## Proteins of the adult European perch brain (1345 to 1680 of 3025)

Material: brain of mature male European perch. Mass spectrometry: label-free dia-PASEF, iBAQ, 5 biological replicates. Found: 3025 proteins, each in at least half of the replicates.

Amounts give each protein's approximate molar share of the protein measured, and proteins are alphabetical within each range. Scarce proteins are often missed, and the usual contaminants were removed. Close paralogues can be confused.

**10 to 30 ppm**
  A0A484BY68, Oxysterol-binding protein
  A0A484BZC8, RNA helicase
  A0A484BZY9, IKBKB interacting protein
  A0A484C2M5, NADPH oxidase organizer 1b
  A0A484C3E5, Xylose isomerase-like TIM barrel domain-containing protein
  A0A484C3U1, VWFA domain-containing protein
  A0A484C4Y1, VWFA domain-containing protein
  A0A484C652, Armadillo repeat-containing domain-containing protein
  A0A484C7D3, Aspartyl/asparaginy/proline hydroxylase domain-containing protein
  A0A484C7S5, RUN domain-containing protein
  A0A484C8E8, SAP domain-containing protein
  A0A484C8P7, Radial spoke head protein 9 homolog
  A0A484CA67, Ig-like domain-containing protein
  A0A484CAY6, Protein FAM184A/B N-terminal domain-containing protein
  A0A484CBI0, Collagen IV NC1 domain-containing protein
  A0A484CBM0, Plus3 domain-containing protein
  A0A484CBQ6, Ras and Rab interactor 2
  A0A484CC77, Interferon regulatory factor 2-binding protein 1 & 2 zinc finger domain-containing protein
  A0A484CCD4, Guanylate cyclase
  A0A484CCR6, DUF3719 domain-containing protein
  A0A484CCZ8, Brain-enriched guanylate kinase-associated protein
  A0A484CD56, Transcription factor 4
  A0A484CEP7, CHORD domain-containing protein
  A0A484CFE5, SUEL-type lectin domain-containing protein
  A0A484CIB2, Alpha-1 type I collagen
  A0A484CJM7, Ras-GEF domain-containing protein
  A0A484CJZ4, Leucine-rich repeat-containing protein 14
  A0A484CK80, AXH domain-containing protein
  A0A484CKE4, Peptidase M12B domain-containing protein
  A0A484CKV8, Ion transport domain-containing protein
  A0A484CLR1, Histone acetyltransferase
  A0A484CM33, Apoptosis-inducing factor 1, mitochondrial
  A0A484CMM5, Cilia- and flagella-associated protein 53
  A0A484CN96, Mitochondrial elongation factor 1
  A0A484CN99, ARID domain-containing protein
  A0A484CPS4, Integrin beta
  A0A484CQK2, ATP-dependent Clp protease proteolytic subunit
  A0A484CR83, Phosphodiesterase
  A0A484CRI1, Sodium/potassium-transporting ATPase subunit alpha
  A0A484CRJ3, non-specific serine/threonine protein kinase
  A0A484CRK1, BTB domain-containing protein
  A0A484CSH4, THAP-type domain-containing protein
  A0A484CST3, Uncharacterized protein
  A0A484CWP6, Matrin-type domain-containing protein
  A0A484CX06, Dihydropteridine reductase
  A0A484CXZ9, Stress-70 protein, mitochondrial
  A0A484CYS2, Uncharacterized protein
  A0A484D0U1, DEP domain-containing protein
  A0A484D2P8, Tight junction protein ZO-1-like
  A0A484D2U1, Coiled-coil domain-containing protein 33
  A0A484D327, DNA damage-binding protein 2
  A0A484D412, VPS9 domain-containing protein
  A0A484D469, KAT8 regulatory NSL complex subunit 2
  A0A484D4T1, CG-1 domain-containing protein
  A0A484D5C2, phosphatidylinositol-4,5-bisphosphate 3-kinase
  A0A484D5H1, Molybdate-anion transporter
  A0A484D5N0, Ubiquitin-activating enzyme E1 C-terminal domain-containing protein
  A0A484D668, 60S ribosomal protein L10a
  A0A484D6P8, BHLH domain-containing protein
  A0A484D6W0, UDENN domain-containing protein
  A0A484D777, Voltage-gated calcium channel subunit alpha C-terminal domain-containing protein
  A0A484D7Z7, AH domain-containing protein
  A0A484D832, Ubiquitin carboxyl-terminal hydrolase
  A0A484D8A3, SAM domain-containing protein
  A0A484D9Q5, Little elongation complex subunit 1
  A0A484DAK6, HAP1 N-terminal domain-containing protein
  A0A484DBQ8, RAVE complex protein Rav1 C-terminal domain-containing protein
  A0A484DBR5, Hyaluronan/mRNA-binding protein domain-containing protein
  A0A484DDH3, E3 ubiquitin-protein ligase
  A0A484DDI1, Interferon-induced GTP-binding protein Mx
  A0A484DER9, Immunoglobulin-like and fibronectin type III domain-containing protein 1
  A0A484DEY9, Voltage-dependent L-type calcium channel subunit alpha
  A0A484DFV6, SCA7 domain-containing protein
  A0A484DHQ4, Mitochondrial fission factor
  A0A484DKL2, Brain-specific angiogenesis inhibitor 1-associated protein 2-like protein 2
  A0A484DM71, VWFA domain-containing protein
  A0A484DMD2, Thioredoxin domain-containing protein
  A0A484DMV3, LIM zinc-binding domain-containing protein
  A0A484DMY5, Casein kinase I isoform gamma-1
  A0A484DN25, aromatase
  A0A484DQB5, DUF4745 domain-containing protein
  A0A484DQV5, AP-1 complex subunit gamma
  A0A6A5DPB7, Procollagen C-endopeptidase enhancer 2b
  A0A6A5DPG3, Ig-like domain-containing protein
  A0A6A5DQP6, Uncharacterized protein
  A0A6A5DW06, Myosin tail domain-containing protein
  A0A6A5DWT4, AIG1-type G domain-containing protein
  A0A6A5DWU1, 5'-nucleotidase
  A0A6A5DYH1, Zinc finger and BTB domain-containing protein 18.2
  A0A6A5DYS3, Lysosomal acid phosphatase
  A0A6A5DYS6, phosphoenolpyruvate carboxykinase (GTP)
  A0A6A5DYX4, 1-phosphatidylinositol 4,5-bisphosphate phosphodiesterase
  A0A6A5E0T2, Synapsin-1
  A0A6A5E1C7, XK-related protein
  A0A6A5E1F1, DNA helicase MCM9
  A0A6A5E1I4, Uncharacterized protein
  A0A6A5E1K0, Peptidase metallopeptidase domain-containing protein
  A0A6A5E217, Golgin B1
  A0A6A5E2I0, DH domain-containing protein
  A0A6A5E2P1, Oxysterol-binding protein
  A0A6A5E3P2, Ectonucleoside triphosphate diphosphohydrolase 1
  A0A6A5E3Q1, N-alpha-acetyltransferase 50
  A0A6A5E3Y2, G-protein coupled receptors family 3 profile domain-containing protein
  A0A6A5E407, Peroxiredoxin-6
  A0A6A5E5A9, Tenascin-R
  A0A6A5E5I1, Transcription factor E2-alpha
  A0A6A5E5Y5, Proto-oncogene tyrosine-protein kinase receptor Ret
  A0A6A5E6W0, Integrator complex subunit 9
  A0A6A5E7B6, Pyruvate dehydrogenase E1 component subunit alpha
  A0A6A5E7Q9, T-complex protein 1 subunit alpha
  A0A6A5E9M4, AAA+ ATPase domain-containing protein
  A0A6A5E9R0, Acyl-CoA-binding domain-containing protein 6
  A0A6A5EAI7, SAM domain-containing protein
  A0A6A5EAV8, KHA domain-containing protein
  A0A6A5EB99, CARD domain-containing protein
  A0A6A5EBD7, Forkhead box protein N3
  A0A6A5EBR6, Elongator complex protein 3
  A0A6A5EC41, Death domain-containing protein
  A0A6A5ECC4, Leucine-rich repeat flightless-interacting protein 2
  A0A6A5ECV3, Pre-mRNA-splicing regulator WTAP
  A0A6A5EEC8, non-specific serine/threonine protein kinase
  A0A6A5EEP1, Alpha-actinin-1
  A0A6A5EEP6, Ras-related protein Rab-8A
  A0A6A5EEV8, U2A'/phosphoprotein 32 family A C-terminal domain-containing protein
  A0A6A5EF11, proton-translocating NAD(P)(+) transhydrogenase
  A0A6A5EF56, Farnesyl pyrophosphate synthase
  A0A6A5EFF0, Microtubule-associated protein 1B
  A0A6A5EFH0, Adenosine deaminase RNA specific
  A0A6A5EFI8, Endonuclease/exonuclease/phosphatase family domain-containing protein 1
  A0A6A5EFY9, [tau protein] kinase
  A0A6A5EG83, Homeobox domain-containing protein
  A0A6A5EGI8, Myotubularin phosphatase domain-containing protein
  A0A6A5EGJ0, RING-type domain-containing protein
  A0A6A5EHJ6, Coiled-coil domain-containing protein 151
  A0A6A5EI06, SKICH domain-containing protein
  A0A6A5EIB1, Ceramide transfer protein
  A0A6A5EIH2, Uncharacterized protein
  A0A6A5EII0, Small G protein signaling modulator 1-like
  A0A6A5EII5, Ornithine aminotransferase
  A0A6A5EJ20, Beta-galactosidase
  A0A6A5EJ72, Zinc-hook domain-containing protein
  A0A6A5EJJ2, Enolase 4
  A0A6A5EJS5, GRAM domain-containing protein
  A0A6A5EK60, Methylmalonyl-CoA mutase, mitochondrial
  A0A6A5EL52, ZP domain-containing protein
  A0A6A5ELM7, Family with sequence similarity 117 member Aa
  A0A6A5EMQ3, UBZ1-type domain-containing protein
  A0A6A5EP07, Endoplasmic reticulum transmembrane protein
  A0A6A5EPD1, Ribosome receptor lysine/proline rich domain-containing protein
  A0A6A5EQ43, Mothers against decapentaplegic homolog
  A0A6A5EQB2, non-specific serine/threonine protein kinase
  A0A6A5EQF6, Integrase catalytic domain-containing protein
  A0A6A5ET38, Cyclin-dependent kinase 5 activator
  A0A6A5ETW5, Argininosuccinate synthase
  A0A6A5ETW7, hexokinase
  A0A6A5EUL2, SEC14-like protein 1
  A0A6A5EV59, Nuclear pore complex protein Nup98-Nup96
  A0A6A5EVB8, ENTH domain-containing protein
  A0A6A5EVT5, Major vault protein
  A0A6A5EWN0, Histone deacetylase interacting domain-containing protein
  A0A6A5EWY9, Protein brambleberry
  A0A6A5EYP0, 6-phosphogluconolactonase
  A0A6A5EZR3, Beta-1,4-mannosyl-glycoprotein 4-beta-N-acetylglucosaminyltransferase
  A0A6A5EZS0, SUN domain-containing protein
  A0A6A5F0C9, Alpha-1,4 glucan phosphorylase
  A0A6A5F258, Interleukin-1 receptor accessory protein-like 1
  A0A6A5F2C8, vesicle-fusing ATPase
  A0A6A5F2N2, Thrombospondin-like N-terminal domain-containing protein
  A0A6A5F2S8, succinate--CoA ligase (ADP-forming)
  A0A6A5F347, Mdm2-binding protein
  A0A6A5F3C7, PUM-HD domain-containing protein
  A0A6A5F4F5, Transporter
  A0A6A5F6X0, C2H2-type domain-containing protein
  A0A6A5F7M3, Peptidase S8/S53 domain-containing protein
  A0A6A5F7M8, ABC transporter domain-containing protein
  A0A6A5F8M8, Major facilitator superfamily (MFS) profile domain-containing protein
  A0A6A5F8V2, Sulfhydryl oxidase
  A0A6A5F9A6, Calreticulin
  A0A6A5F9X4, Rho-GAP domain-containing protein
  A0A6A5FAT3, G-protein coupled receptors family 3 profile domain-containing protein
  A0A6A5FBY3, Protein phosphatase 1H
  A0A6A5FCB1, Glucocorticoid-induced transcript 1 protein
  A0A6A5FCB8, Serine/threonine-protein kinase receptor
  A0A6A5FCF2, Translin-associated factor X-interacting protein 1 N-terminal domain-containing protein
  A0A6A5FCY9, Retinoblastoma-associated protein A-box domain-containing protein
  A0A6A5FDA8, Extended synaptotagmin-like protein 1a
  A0A6A5FDE5, Nucleoside diphosphate kinase homolog 7
  A0A6A5FDU4, Bromodomain-containing protein 1
  A0A6A5FEB6, SWIM-type domain-containing protein
  A0A6A5FEF8, SID1 transmembrane family member 2
  A0A6A5FEV8, Contactin 3b
  A0A6A5FF34, Neuronal cell adhesion molecule
  A0A6A5FFN4, Ubiquitin carboxyl-terminal hydrolase 16
  A0A6A5FG71, Band 7 domain-containing protein
  A0A6A5FGG7, Sulfotransferase
  A0A6A5FGR3, Fibrillar collagen NC1 domain-containing protein
  A0A6A5FH02, PH domain-containing protein
  A0A6A5FH92, Phosphate transporter
  A0A6A5FHA3, Dynein axonemal intermediate chain 1
  A0A6A5FHP5, Family with sequence similarity 114 member A1
  A0A6A5FHS8, RuvB-like helicase
  A0A6A5FI56, Organic solute carrier partner 1
  A0A6A5FIG7, Ras-GEF domain-containing protein
  A0A6A5FIH1, UDENN domain-containing protein
  A0A6A5FJA5, 6-phosphofructo-2-kinase/fructose-2,6-bisphosphatase 2
  A0A6A5FJF6, Uncharacterized protein
  A0A6A5FKG3, Glycerol-3-phosphate dehydrogenase
  A0A6A5FKS0, Receptor ligand binding region domain-containing protein
  A0A6A5FLX4, IF rod domain-containing protein
  A0A6A5FM10, E3 ubiquitin-protein ligase
  A0A6A5FM65, Vacuolar protein sorting-associated protein 26A
  A0A6A5FME2, DDB1- and CUL4-associated factor 1
  A0A6A5FMS5, Potassium voltage-gated channel subfamily KQT member 1
  A0A6A5FPC9, VIT domain-containing protein
  A0A6A5FQ47, G-protein coupled receptors family 2 profile 2 domain-containing protein
  A0A6A5FQX4, EF-hand domain-containing protein
  A0A6A5FR92, non-specific serine/threonine protein kinase
  A0A6A5FSH3, Catenin (cadherin-associated protein), delta 1
  A0A6A5FSP9, Sodium/calcium exchanger membrane region domain-containing protein
  EPR50_G00008700, [histone H4]-N-methyl-L-lysine20 N-methyltransferase KMT5B
  EPR50_G00019480, Collagen type XVII alpha 1 chain
  EPR50_G00019570, IRS-type PTB domain-containing protein
  EPR50_G00020920, Potassium channel voltage dependent KCNQ C-terminal domain-containing protein
  EPR50_G00021330, Platelet-derived growth factor (PDGF) family profile domain-containing protein
  EPR50_G00026910, F-box domain-containing protein
  EPR50_G00027890, Guanylate cyclase
  EPR50_G00029260, Ig-like domain-containing protein
  EPR50_G00033920, Zinc finger and BTB domain containing 40
  EPR50_G00034610, Fibrinogen C-terminal domain-containing protein
  EPR50_G00052420, Centrosomal protein 78
  EPR50_G00053410, C2H2-type domain-containing protein
  EPR50_G00054740, Uncharacterized protein
  EPR50_G00055560, Synphilin-1 alpha-Synuclein-binding domain-containing protein
  EPR50_G00062540, POU domain protein
  EPR50_G00063280, Polyhomeotic-like protein 1
  EPR50_G00066840, WD and tetratricopeptide repeats protein 1
  EPR50_G00070620, KIND domain-containing protein
  EPR50_G00072720, Tubulin alpha chain
  EPR50_G00074180, Opioid growth factor receptor (OGFr) conserved domain-containing protein
  EPR50_G00077730, PGC-1 and ERR-induced regulator in muscle protein 1
  EPR50_G00088080, Protein phosphatase 1 regulatory subunit
  EPR50_G00094700, DUF4592 domain-containing protein
  EPR50_G00094710, Carrier domain-containing protein
  EPR50_G00095920, MCF.2 cell line derived transforming sequence-like 2
  EPR50_G00104650, Cadherin domain-containing protein
  EPR50_G00110450, SPIN-DOC-like zinc-finger domain-containing protein
  EPR50_G00128540, Profilin
  EPR50_G00130750, Myosin tail domain-containing protein
  EPR50_G00132240, RING-CH-type domain-containing protein
  EPR50_G00134850, PR domain zinc finger protein 15
  EPR50_G00154810, Serine hydroxymethyltransferase, cytosolic
  EPR50_G00156910, Dynein regulatory complex subunit 3
  EPR50_G00158960, Myosin tail domain-containing protein
  EPR50_G00164650, IF rod domain-containing protein
  EPR50_G00164680, IF rod domain-containing protein
  EPR50_G00166420, Asparagine--tRNA ligase, cytoplasmic
  EPR50_G00168320, SH3 domain-containing protein
  EPR50_G00172890, X-ray repair complementing defective repair in Chinese hamster cells 4
  EPR50_G00176560, Vitrin
  EPR50_G00186060, Bromo domain-containing protein
  EPR50_G00195750, FH2 domain-containing protein
  EPR50_G00199590, snRNA-activating protein complex subunit 2
  EPR50_G00207240, Polycomb group protein ASXL2
  EPR50_G00226070, C2H2-type domain-containing protein
  EPR50_G00230880, Uncharacterized protein
  EPR50_G00233080, Poly [ADP-ribose] polymerase
  EPR50_G00233220, Protein MCM10 homolog
  EPR50_G00235780, C2H2-type domain-containing protein
  EPR50_G00243650, Peptidase M3A/M3B catalytic domain-containing protein
  EPR50_G00243810, Uncharacterized protein
  PFLUV_G00000070, Uncharacterized protein
  PFLUV_G00001350, ETAA1 activator of ATR kinase
  PFLUV_G00002840, Ig-like domain-containing protein
  PFLUV_G00006880, VWFA domain-containing protein
  PFLUV_G00013150, Unc-93 homolog B1, TLR signaling regulator
  PFLUV_G00015080, NACHT domain-containing protein
  PFLUV_G00017100, Calpain catalytic domain-containing protein
  PFLUV_G00030630, RING-type E3 ubiquitin transferase
  PFLUV_G00036840, ZP domain-containing protein
  PFLUV_G00052780, Uncharacterized protein
  PFLUV_G00053440, Cyclin-T1
  PFLUV_G00063810, Protein brambleberry
  PFLUV_G00064600, PDZ domain-containing protein
  PFLUV_G00074030, DUF4590 domain-containing protein
  PFLUV_G00074620, Uncharacterized protein
  PFLUV_G00078450, KIND domain-containing protein
  PFLUV_G00083510, ribonuclease H
  PFLUV_G00083640, NTR domain-containing protein
  PFLUV_G00093830, RHD domain-containing protein
  PFLUV_G00098630, Protein phosphatase 1 regulatory subunit
  PFLUV_G00102450, Integrase catalytic domain-containing protein
  PFLUV_G00105680, Peptidase M3A/M3B catalytic domain-containing protein
  PFLUV_G00113270, BTB domain-containing protein
  PFLUV_G00115430, RalBP1-associated Eps domain-containing protein 2
  PFLUV_G00119940, MICOS complex subunit MIC60
  PFLUV_G00126390, Protein FAM198B
  PFLUV_G00128150, DnaJ homolog subfamily C member 1
  PFLUV_G00131120, SAP domain-containing protein
  PFLUV_G00132640, Ubiquitin-like protease family profile domain-containing protein
  PFLUV_G00139860, Gypsy retrotransposon integrase-like protein 1
  PFLUV_G00141490, Pyrroline-5-carboxylate reductase catalytic N-terminal domain-containing protein
  PFLUV_G00146500, Ig-like domain-containing protein
  PFLUV_G00152790, ABC1 atypical kinase-like domain-containing protein
  PFLUV_G00154560, Fibrillar collagen NC1 domain-containing protein
  PFLUV_G00159060, Gap junction protein
  PFLUV_G00161640, HAT C-terminal dimerisation domain-containing protein
  PFLUV_G00164920, La-related protein 7
  PFLUV_G00168710, Collagen IV NC1 domain-containing protein
  PFLUV_G00172170, Mitogen-activated protein kinase
  PFLUV_G00172970, RNA helicase
  PFLUV_G00175800, VHS domain-containing protein
  PFLUV_G00176820, heme oxygenase (biliverdin-producing)
  PFLUV_G00182310, Uncharacterized protein
  PFLUV_G00183800, NACHT-associated domain-containing protein
  PFLUV_G00184500, IF rod domain-containing protein
  PFLUV_G00186670, Pyrin domain-containing protein
  PFLUV_G00197360, Multiple epidermal growth factor-like domains protein 10
  PFLUV_G00198800, C2H2-type domain-containing protein
  PFLUV_G00199410, Uncharacterized protein
  PFLUV_G00201640, Sushi domain-containing protein
  PFLUV_G00209370, SH3 domain-containing protein
  PFLUV_G00213510, Bucky ball
  PFLUV_G00216090, DNA-dependent metalloprotease SPRTN
  PFLUV_G00219780, Kinesin motor domain-containing protein
  PFLUV_G00220780, RNA helicase
  PFLUV_G00234680, Rho-GAP domain-containing protein
  PFLUV_G00239200, Chromo domain-containing protein
  PFLUV_G00239790, SRC kinase signaling inhibitor 1
  PFLUV_G00240450, RNA helicase
  PFLUV_G00240730, Protein dpy-30 homolog
  PFLUV_G00242080, 4-hydroxyphenylpyruvate dioxygenase
  PFLUV_G00248230, Radial spoke head component 1
  PFLUV_G00248520, Uncharacterized protein
  PFLUV_G00259980, Synaptonemal complex protein 2 Spt16M-like domain-containing protein
  PFLUV_G00262830, PCNA-interacting partner
  PFLUV_G00263860, Uncharacterized protein